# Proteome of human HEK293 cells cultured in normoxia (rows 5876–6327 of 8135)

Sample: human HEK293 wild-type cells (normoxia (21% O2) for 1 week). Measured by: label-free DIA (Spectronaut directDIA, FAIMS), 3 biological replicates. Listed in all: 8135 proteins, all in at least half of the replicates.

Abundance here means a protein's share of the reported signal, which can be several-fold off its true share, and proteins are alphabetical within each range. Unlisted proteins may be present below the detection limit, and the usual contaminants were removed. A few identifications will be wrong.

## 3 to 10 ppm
gene name	description
ABCC10	ATP-binding cassette sub-family C member 10
ABCD4	Lysosomal cobalamin transporter ABCD4
ABCG2	Broad substrate specificity ATP-binding cassette transporter ABCG2
ABHD17A	Alpha/beta hydrolase domain-containing protein 17A
ABHD17C	Alpha/beta hydrolase domain-containing protein 17C
ABHD6	Monoacylglycerol lipase ABHD6
ACAD10	Acyl-CoA dehydrogenase family member 10
ACADL	Long-chain specific acyl-CoA dehydrogenase, mitochondrial
ACTR5	Actin-related protein 5
ACTR6	Actin-related protein 6
ACTR8	Actin-related protein 8
ADAM22	Disintegrin and metalloproteinase domain-containing protein 22
ADCY9	Adenylate cyclase type 9
ADISSP	Adipose-secreted signaling protein
AGTPBP1	Cytosolic carboxypeptidase 1
AKT1S1	Proline-rich AKT1 substrate 1
ALDH1A3	Retinaldehyde dehydrogenase 3
ALG14	UDP-N-acetylglucosamine transferase subunit ALG14
ALKBH1	Nucleic acid dioxygenase ALKBH1
ALKBH2	DNA oxidative demethylase ALKBH2
ALKBH6	Probable RNA/DNA demethylase ALKBH6
ANGEL2	Protein angel homolog 2
AP1S1	AP-1 complex subunit sigma-1A
AP1S3	AP-1 complex subunit sigma-3
AP4S1	AP-4 complex subunit sigma-1
ARFIP2	Arfaptin-2
ARHGAP5	Rho GTPase-activating protein 5
ARHGEF5	Rho guanine nucleotide exchange factor 5
ARL13B	ADP-ribosylation factor-like protein 13B
ARL14EP	ARL14 effector protein
ASAP1	Arf-GAP with SH3 domain, ANK repeat and PH domain-containing protein 1
ASF1A	Histone chaperone ASF1A
ASH1L	Histone-lysine N-methyltransferase ASH1L
ASRGL1	Isoaspartyl peptidase/L-asparaginase
ATAT1	Alpha-tubulin N-acetyltransferase 1
ATF2	Cyclic AMP-dependent transcription factor ATF-2
ATF6	Cyclic AMP-dependent transcription factor ATF-6 alpha
ATF6B	Cyclic AMP-dependent transcription factor ATF-6 beta
ATG13	Autophagy-related protein 13
ATG4A	Cysteine protease ATG4A
ATP8A1	Phospholipid-transporting ATPase IA
ATP9B	Probable phospholipid-transporting ATPase IIB
ATXN3	Ataxin-3
B4GALT5	Beta-1,4-galactosyltransferase 5
BAD	Bcl2-associated agonist of cell death
BAP1	Ubiquitin carboxyl-terminal hydrolase BAP1
BBS7	BBSome complex member BBS7
BCL2L11	Bcl-2-like protein 11
BCL2L2	Bcl-2-like protein 2
BECN1	Beclin-1
BLOC1S5	Biogenesis of lysosome-related organelles complex 1 subunit 5
BLTP3B	Bridge-like lipid transfer protein family member 3B
BMPR2	Bone morphogenetic protein receptor type-2
BRD9	Bromodomain-containing protein 9
BRWD3	Bromodomain and WD repeat-containing protein 3
BSCL2	Seipin
C1orf159	Uncharacterized protein C1orf159
C6orf89	Bombesin receptor-activated protein C6orf89
CA13	Carbonic anhydrase 13
CABIN1	Calcineurin-binding protein cabin-1
CASKIN2	Caskin-2
CASTOR2	Cytosolic arginine sensor for mTORC1 subunit 2
CASZ1	Zinc finger protein castor homolog 1
CCDC106	Coiled-coil domain-containing protein 106
CCDC186	Coiled-coil domain-containing protein 186
CCDC88C	Protein Daple
CCDC91	Coiled-coil domain-containing protein 91
CCPG1	Cell cycle progression protein 1
CDC42EP1	Cdc42 effector protein 1
CDC6	Cell division control protein 6 homolog
CDK17	Cyclin-dependent kinase 17
CDKN1A	Cyclin-dependent kinase inhibitor 1
CDYL2	Chromodomain Y-like protein 2
CECR2	Chromatin remodeling regulator CECR2
CENPL	Centromere protein L
CENPP	Centromere protein P
CENPW	Centromere protein W
CEP78	Centrosomal protein of 78 kDa
CERS1	Ceramide synthase 1
CES3	Carboxylesterase 3
CGNL1	Cingulin-like protein 1
CHCHD1	Small ribosomal subunit protein mS37
CHDH	Choline dehydrogenase, mitochondrial
CHEK1	Serine/threonine-protein kinase Chk1
CHMP4C	Charged multivesicular body protein 4c
CHN2	Beta-chimaerin
CIAO3	Cytosolic iron-sulfur assembly component 3
CLNS1A	Methylosome subunit pICln
CLSTN1	Calsyntenin-1
CLYBL	Citramalyl-CoA lyase, mitochondrial
CMC1	COX assembly mitochondrial protein homolog
CNOT4	CCR4-NOT transcription complex subunit 4
COA4	Cytochrome c oxidase assembly factor 4 homolog, mitochondrial
COG2	Conserved oligomeric Golgi complex subunit 2
COLEC12	Collectin-12
CORO2B	Coronin-2B
COX6A1	Cytochrome c oxidase subunit 6A1, mitochondrial
CSNK1G1	Casein kinase I isoform gamma-1
CSNK1G2	Casein kinase I isoform gamma-2
CTDSP1	Carboxy-terminal domain RNA polymerase II polypeptide A small phosphatase 1
CTIF	CBP80/20-dependent translation initiation factor
CTU2	Cytoplasmic tRNA 2-thiolation protein 2
CUEDC1	CUE domain-containing protein 1
CYB5R4	Cytochrome b5 reductase 4
DAAM1	Disheveled-associated activator of morphogenesis 1
DAB2	Disabled homolog 2
DCUN1D4	DCN1-like protein 4
DDHD1	Phospholipase DDHD1
DENND11	DENN domain-containing protein 11
DENND1B	DENN domain-containing protein 1B
DHRS2	Dehydrogenase/reductase SDR family member 2, mitochondrial
DIP2C	Disco-interacting protein 2 homolog C
DIPK1A	Divergent protein kinase domain 1A
DIPK1B	Divergent protein kinase domain 1B
DIS3L2	DIS3-like exonuclease 2
DMXL1	DmX-like protein 1
DNAJC12	DnaJ homolog subfamily C member 12
DUSP12	Dual specificity protein phosphatase 12
DYNC2LI1	Cytoplasmic dynein 2 light intermediate chain 1
DYNLT3	Dynein light chain Tctex-type 3
EBF3	Transcription factor COE3
EFNA5	Ephrin-A5
EHBP1L1	EH domain-binding protein 1-like protein 1
EYA4	Protein phosphatase EYA4
FAAP20	Fanconi anemia core complex-associated protein 20
FAM118B	Protein FAM118B
FAM162B	Protein FAM162B
FAM171A2	Protein FAM171A2
FARS2	Phenylalanine--tRNA ligase, mitochondrial
FBRS	Probable fibrosin-1
FBXL12	F-box/LRR-repeat protein 12
FBXO3	F-box only protein 3
FBXW9	F-box/WD repeat-containing protein 9
FGF2	Fibroblast growth factor 2
FLRT2	Leucine-rich repeat transmembrane protein FLRT2
FLVCR1	Choline/ethanolamine transporter FLVCR1
FN3K	Fructosamine-3-kinase
FNTB	Protein farnesyltransferase subunit beta
FOXP4	Forkhead box protein P4
FURIN	Furin
GALT	Galactose-1-phosphate uridylyltransferase
GATAD1	GATA zinc finger domain-containing protein 1
GID4	Glucose-induced degradation protein 4 homolog
GINS2	DNA replication complex GINS protein PSF2
GIT2	ARF GTPase-activating protein GIT2
GLTP	Glycolipid transfer protein
GMEB1	Glucocorticoid modulatory element-binding protein 1
GOLM2	Protein GOLM2
GPALPP1	GPALPP motifs-containing protein 1
GPAT4	Glycerol-3-phosphate acyltransferase 4
GPR108	Protein GPR108
GPRIN1	G protein-regulated inducer of neurite outgrowth 1
GRAMD4	GRAM domain-containing protein 4
GRB10	Growth factor receptor-bound protein 10
GRID1	Glutamate receptor ionotropic, delta-1
GRIP1	Glutamate receptor-interacting protein 1
GSTCD	Glutathione S-transferase C-terminal domain-containing protein
GSTT2/GSTT2B	Glutathione S-transferase theta-2
HIF1AN	Hypoxia-inducible factor 1-alpha inhibitor
HMGCR	3-hydroxy-3-methylglutaryl-coenzyme A reductase
HOXA10	Homeobox protein Hox-A10
HOXA11	Homeobox protein Hox-A11
HYI	Putative hydroxypyruvate isomerase
ICE2	Little elongation complex subunit 2
IFITM3	Interferon-induced transmembrane protein 3
IFRD2	Interferon-related developmental regulator 2
IFT56	Intraflagellar transport protein 56
IKBKB	Inhibitor of nuclear factor kappa-B kinase subunit beta
IL13RA1	Interleukin-13 receptor subunit alpha-1
INO80B	INO80 complex subunit B
INPP5B	Type II inositol 1,4,5-trisphosphate 5-phosphatase
ITGA8	Integrin alpha-8
ITPKA	Inositol-trisphosphate 3-kinase A
JAG1	Protein jagged-1
JMJD1C	Probable JmjC domain-containing histone demethylation protein 2C
KALRN	Kalirin
KANSL2	KAT8 regulatory NSL complex subunit 2
KANSL3	KAT8 regulatory NSL complex subunit 3
KAT14	Cysteine-rich protein 2-binding protein
KAT2A	Histone acetyltransferase KAT2A
KBTBD11	Kelch repeat and BTB domain-containing protein 11
KDF1	Keratinocyte differentiation factor 1
KDM4B	Lysine-specific demethylase 4B
KIAA0930	Uncharacterized protein KIAA0930
KIAA1549	UPF0606 protein KIAA1549
KIF3B	Kinesin-like protein KIF3B
KLHL11	Kelch-like protein 11
KLHL14	Kelch-like protein 14
KLHL42	Kelch-like protein 42
KLHL9	Kelch-like protein 9
KMT2C	Histone-lysine N-methyltransferase 2C
KNL1	Outer kinetochore KNL1 complex subunit KNL1
KPNA5	Importin subunit alpha-6
KRIT1	Krev interaction trapped protein 1
L3MBTL4	Lethal(3)malignant brain tumor-like protein 4
LAGE3	EKC/KEOPS complex subunit LAGE3
LAMA1	Laminin subunit alpha-1
LETMD1	LETM1 domain-containing protein 1
LIFR	Leukemia inhibitory factor receptor
LIMCH1	LIM and calponin homology domains-containing protein 1
LIN9	Protein lin-9 homolog
LIPT2	Octanoyl-[acyl-carrier-protein]:protein N-octanoyltransferase LIPT2, mitochondrial
LMBRD2	G-protein coupled receptor-associated protein LMBRD2
LPGAT1	Acyl-CoA:lysophosphatidylglycerol acyltransferase 1
LPIN1	Phosphatidate phosphatase LPIN1
LRATD2	Protein LRATD2
LRCH4	Leucine-rich repeat and calponin homology domain-containing protein 4
LRP6	Low-density lipoprotein receptor-related protein 6
MCTP2	Multiple C2 and transmembrane domain-containing protein 2
MCTS2	Malignant T-cell-amplified sequence 2
MDK	Midkine
MED28	Mediator of RNA polymerase II transcription subunit 28
MEIS1	Homeobox protein Meis1
MELK	Maternal embryonic leucine zipper kinase
METTL14	N(6)-adenosine-methyltransferase non-catalytic subunit METTL14
METTL2A	tRNA N(3)-cytidine methyltransferase METTL2A
MFAP3	Microfibril-associated glycoprotein 3
MGMT	Methylated-DNA--protein-cysteine methyltransferase
MGST1	Microsomal glutathione S-transferase 1
MIB2	E3 ubiquitin-protein ligase MIB2
MIS18BP1	Mis18-binding protein 1
MPV17	Mitochondrial inner membrane protein Mpv17
MREG	Melanoregulin
MRM1	rRNA methyltransferase 1, mitochondrial
MRTFA	Myocardin-related transcription factor A
MT-ND4	NADH-ubiquinone oxidoreductase chain 4
NADSYN1	Glutamine-dependent NAD(+) synthetase
NEB	Nebulin
NEK1	Serine/threonine-protein kinase Nek1
NFATC1	Nuclear factor of activated T-cells, cytoplasmic 1
NFKBIB	NF-kappa-B inhibitor beta
NFKBIE	NF-kappa-B inhibitor epsilon
NHSL1	NHS-like protein 1
NMES1	Normal mucosa of esophagus-specific gene 1 protein
NOA1	Nitric oxide-associated protein 1
NOPCHAP1	NOP protein chaperone 1
NPAT	Protein NPAT
NQO2	Ribosyldihydronicotinamide dehydrogenase [quinone]
NR3C1	Glucocorticoid receptor
NRP2	Neuropilin-2
OMA1	Metalloendopeptidase OMA1, mitochondrial
OSBPL5	Oxysterol-binding protein-related protein 5
OTUD3	OTU domain-containing protein 3
OTUD7B	OTU domain-containing protein 7B
PAFAH2	Platelet-activating factor acetylhydrolase 2, cytoplasmic
PARD6G	Partitioning defective 6 homolog gamma
PARP12	Protein mono-ADP-ribosyltransferase PARP12
PASK	PAS domain-containing serine/threonine-protein kinase
PCNX3	Pecanex-like protein 3
PDE5A	cGMP-specific 3',5'-cyclic phosphodiesterase
PDE8A	High affinity cAMP-specific and IBMX-insensitive 3',5'-cyclic phosphodiesterase 8A
PDLIM3	PDZ and LIM domain protein 3
PDSS1	All trans-polyprenyl-diphosphate synthase PDSS1
PEAK1	Inactive tyrosine-protein kinase PEAK1
PEX11A	Peroxisomal membrane protein 11A
PEX12	Peroxisome assembly protein 12
PFKFB3	6-phosphofructo-2-kinase/fructose-2,6-bisphosphatase 3
PHF12	PHD finger protein 12
PHF21A	PHD finger protein 21A
PHYH	Phytanoyl-CoA dioxygenase, peroxisomal
PI4KB	Phosphatidylinositol 4-kinase beta
PLCB4	1-phosphatidylinositol 4,5-bisphosphate phosphodiesterase beta-4
PLD1	Phospholipase D1
PLXDC2	Plexin domain-containing protein 2
PLXNB1	Plexin-B1
PNKD	Probable thioesterase PNKD
POLR3K	DNA-directed RNA polymerase III subunit RPC10
POMK	Protein O-mannose kinase
POMT1	Protein O-mannosyl-transferase 1
POP7	Ribonuclease P protein subunit p20
POU2F1	POU domain, class 2, transcription factor 1
PPIP5K2	Inositol hexakisphosphate and diphosphoinositol-pentakisphosphate kinase 2
PPL	Periplakin
PPP4R3B	Serine/threonine-protein phosphatase 4 regulatory subunit 3B
PRKG1	cGMP-dependent protein kinase 1
PRKRIP1	PRKR-interacting protein 1
PROS1	Vitamin K-dependent protein S
PRPF39	Pre-mRNA-processing factor 39
PRR14L	Protein PRR14L
PSEN2	Presenilin-2
PTEN	Phosphatidylinositol 3,4,5-trisphosphate 3-phosphatase and dual-specificity protein phosphatase PTEN
PTPRJ	Receptor-type tyrosine-protein phosphatase eta
PTPRM	Receptor-type tyrosine-protein phosphatase mu
PTS	6-pyruvoyl tetrahydrobiopterin synthase
PUDP	Pseudouridine-5'-phosphatase
PYCR1	Pyrroline-5-carboxylate reductase 1, mitochondrial
R3HCC1	R3H and coiled-coil domain-containing protein 1
RAB3IP	Rab-3A-interacting protein
RAB43	Ras-related protein Rab-43
RAB6B	Ras-related protein Rab-6B
RAD51AP1	RAD51-associated protein 1
RANGRF	Ran guanine nucleotide release factor
RAPH1	Ras-associated and pleckstrin homology domains-containing protein 1
RBM41	RNA-binding protein 41
RBPMS2	RNA-binding protein with multiple splicing 2
REEP6	Receptor expression-enhancing protein 6
REL	Proto-oncogene c-Rel
RFX5	DNA-binding protein RFX5
RGL2	Ral guanine nucleotide dissociation stimulator-like 2
RIC8B	Chaperone Ric-8B
RILPL1	RILP-like protein 1
RIOK1	Serine/threonine-protein kinase RIO1
RIOX2	Ribosomal oxygenase 2
RIPOR1	Rho family-interacting cell polarization regulator 1
RLF	Zinc finger protein Rlf
RMI1	RecQ-mediated genome instability protein 1
RNASEL	2-5A-dependent ribonuclease
RNF130	E3 ubiquitin-protein ligase RNF130
RNF220	E3 ubiquitin-protein ligase RNF220
RP9	Retinitis pigmentosa 9 protein
RPGRIP1L	Protein fantom
RPP25	Ribonuclease P protein subunit p25
RPS6KB2	Ribosomal protein S6 kinase beta-2
RPUSD2	Pseudouridylate synthase RPUSD2
RPUSD4	Pseudouridylate synthase RPUSD4, mitochondrial
RRAGD	Ras-related GTP-binding protein D
RRN3	RNA polymerase I-specific transcription initiation factor RRN3
RTN4RL2	Reticulon-4 receptor-like 2
RUFY2	RUN and FYVE domain-containing protein 2
RUNDC1	RUN domain-containing protein 1
S100A8	Protein S100-A8
S100A9	Protein S100-A9
SAMD9	Sterile alpha motif domain-containing protein 9
SAPCD2	Suppressor APC domain-containing protein 2
SCD5	Stearoyl-CoA desaturase 5
SCYL3	Protein-associating with the carboxyl-terminal domain of ezrin
SDC1	Syndecan-1
SDHAF1	Succinate dehydrogenase assembly factor 1, mitochondrial
SECISBP2L	Selenocysteine insertion sequence-binding protein 2-like
SEPTIN3	Neuronal-specific septin-3
SESTD1	SEC14 domain and spectrin repeat-containing protein 1
SFMBT1	Scm-like with four MBT domains protein 1
SGCE	Epsilon-sarcoglycan
SGMS1	Phosphatidylcholine:ceramide cholinephosphotransferase 1
SIAE	Sialate O-acetylesterase
SIMC1	SUMO-interacting motif-containing protein 1
SKA1	SKA complex subunit 1
SLC15A4	Solute carrier family 15 member 4
SLC16A7	Monocarboxylate transporter 2
SLC20A2	Sodium-dependent phosphate transporter 2
SLC22A5	Organic cation/carnitine transporter 2
SLC23A2	Solute carrier family 23 member 2
SLC25A16	Solute carrier family 25 member 16
SLC25A29	Mitochondrial basic amino acids transporter
SLC25A40	Mitochondrial glutathione transporter SLC25A40
SLC25A51	Mitochondrial nicotinamide adenine dinucleotide transporter SLC25A51
SLC26A11	Sodium-independent sulfate anion transporter
SLC2A10	Solute carrier family 2, facilitated glucose transporter member 10
SLC35A1	CMP-sialic acid transporter
SLC35B3	Adenosine 3'-phospho 5'-phosphosulfate transporter 2
SLC35E1	Solute carrier family 35 member E1
SLC35F2	Solute carrier family 35 member F2
SLC39A11	Zinc transporter ZIP11
SLC39A7	Zinc transporter SLC39A7
SLC4A4	Electrogenic sodium bicarbonate cotransporter 1
SLC5A3	Sodium/myo-inositol cotransporter
SLC9A1	Sodium/hydrogen exchanger 1
SNAP47	Synaptosomal-associated protein 47
SNTA1	Alpha-1-syntrophin
SNX8	Sorting nexin-8
SOS1	Son of sevenless homolog 1
SP1	Transcription factor Sp1
SP110	Sp110 nuclear body protein
SRP19	Signal recognition particle 19 kDa protein
SSBP2	Single-stranded DNA-binding protein 2
SSH2	Protein phosphatase Slingshot homolog 2
SSH3	Protein phosphatase Slingshot homolog 3
ST7	Suppressor of tumorigenicity 7 protein
STAMBPL1	AMSH-like protease
STAT2	Signal transducer and activator of transcription 2
STK10	Serine/threonine-protein kinase 10
STK35	Serine/threonine-protein kinase 35
STK38L	Serine/threonine-protein kinase 38-like
STXBP5	Syntaxin-binding protein 5
SUPT20H	Transcription factor SPT20 homolog
SUPT7L	STAGA complex 65 subunit gamma
SYNJ1	Synaptojanin-1
SYTL5	Synaptotagmin-like protein 5
TADA2B	Transcriptional adapter 2-beta
TADA3	Transcriptional adapter 3
TAF10	Transcription initiation factor TFIID subunit 10
TAF1B	TATA box-binding protein-associated factor RNA polymerase I subunit B
TBC1D1	TBC1 domain family member 1
TBC1D4	TBC1 domain family member 4
TCAF2	TRPM8 channel-associated factor 2
TCHP	Trichoplein keratin filament-binding protein
TEAD3	Transcriptional enhancer factor TEF-5
TFDP1	Transcription factor Dp-1
TGFBRAP1	Transforming growth factor-beta receptor-associated protein 1
THTPA	Thiamine-triphosphatase
TIMP3	Metalloproteinase inhibitor 3
TK2	Thymidine kinase 2, mitochondrial
TLK1	Serine/threonine-protein kinase tousled-like 1
TLK2	Serine/threonine-protein kinase tousled-like 2
TLN2	Talin-2
TMEM128	Transmembrane protein 128
TMEM132E	Transmembrane protein 132E
TMEM164	Transmembrane protein 164
TMEM237	Transmembrane protein 237
TMEM41A	Transmembrane protein 41A
TNFRSF10A	Tumor necrosis factor receptor superfamily member 10A
TNIP1	TNFAIP3-interacting protein 1
TOR2A	Torsin-2A
TTC14	Tetratricopeptide repeat protein 14
TTC39C	Tetratricopeptide repeat protein 39C
TTC5	Tetratricopeptide repeat protein 5
TUBA4A	Tubulin alpha-4A chain
TWNK	Twinkle mtDNA helicase
UBE2G1	Ubiquitin-conjugating enzyme E2 G1
UEVLD	Ubiquitin-conjugating enzyme E2 variant 3
URGCP	Up-regulator of cell proliferation
USP13	Ubiquitin carboxyl-terminal hydrolase 13
USP20	Ubiquitin carboxyl-terminal hydrolase 20
USP32	Ubiquitin carboxyl-terminal hydrolase 32
USP42	Ubiquitin carboxyl-terminal hydrolase 42
UTP23	rRNA-processing protein UTP23 homolog
UXS1	UDP-glucuronic acid decarboxylase 1
UXT	Protein UXT
VAMP4	Vesicle-associated membrane protein 4
VCPIP1	Deubiquitinating protein VCPIP1
VKORC1	Vitamin K epoxide reductase complex subunit 1
VPS37C	Vacuolar protein sorting-associated protein 37C
WASHC2C	WASH complex subunit 2C
WDR24	GATOR2 complex protein WDR24
WDR37	WD repeat-containing protein 37
WDR45	WD repeat domain phosphoinositide-interacting protein 4
WDR54	WD repeat-containing protein 54
WDR59	GATOR2 complex protein WDR59
WDSUB1	WD repeat, SAM and U-box domain-containing protein 1
WNK2	Serine/threonine-protein kinase WNK2
XPR1	Solute carrier family 53 member 1
ZBED1	E3 SUMO-protein ligase ZBED1
ZBTB7A	Zinc finger and BTB domain-containing protein 7A
ZC2HC1A	Zinc finger C2HC domain-containing protein 1A
ZDHHC20	Palmitoyltransferase ZDHHC20
ZDHHC3	Palmitoyltransferase ZDHHC3
ZER1	Protein zer-1 homolog
ZFC3H1	Zinc finger C3H1 domain-containing protein
ZFP91	E3 ubiquitin-protein ligase ZFP91
ZFYVE1	Zinc finger FYVE domain-containing protein 1
ZFYVE27	Protrudin
ZKSCAN1	Zinc finger protein with KRAB and SCAN domains 1
ZNF106	Zinc finger protein 106
ZNF460	Zinc finger protein 460
ZNF574	Zinc finger protein 574
ZNF580	Zinc finger protein 580
ZNF592	Zinc finger protein 592
ZNF703	Zinc finger protein 703
ZNF8	Zinc finger protein 8
ZNHIT6	Box C/D snoRNA protein 1
ZSCAN18	Zinc finger and SCAN domain-containing protein 18
ZZZ3	ZZ-type zinc finger-containing protein 3